**Plasma amino acids in 5-FU-treated CT26 tumour-bearing mice with added BST204 (100 mg/kg)**

Mice with CT26 colon tumours were given 5-fluorouracil, which causes cachexia. One group also received oral BST204, a ginseng-derived preparation studied for relief of chemotherapy-related fatigue, at 100 mg/kg, and is compared here with mice given 5-FU alone. Plasma amino acids and amines were measured by targeted mass spectrometry.

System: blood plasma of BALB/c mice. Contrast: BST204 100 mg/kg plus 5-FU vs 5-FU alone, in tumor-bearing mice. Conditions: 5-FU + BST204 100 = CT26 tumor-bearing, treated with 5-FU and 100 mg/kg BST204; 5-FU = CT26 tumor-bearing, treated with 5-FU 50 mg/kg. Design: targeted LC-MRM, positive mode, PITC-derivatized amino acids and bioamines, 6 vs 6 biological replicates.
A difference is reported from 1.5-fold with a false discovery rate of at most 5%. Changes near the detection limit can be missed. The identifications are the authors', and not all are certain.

Of 21 compounds tested, 1 was higher and 2 lower in “5-FU + BST204 100” than in “5-FU”.

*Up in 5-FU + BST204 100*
* 4-Hydroxyproline [1.9-fold, 6/6 agree]

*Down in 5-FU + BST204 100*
* Histamine [2.2-fold, 6/6 agree]
* Methionine sulfoxide [2.1-fold, 6/6 agree]

Adding BST204 raises 4-hydroxyproline and lowers histamine and methionine sulfoxide. These shifts run opposite to the changes that 5-FU itself produces.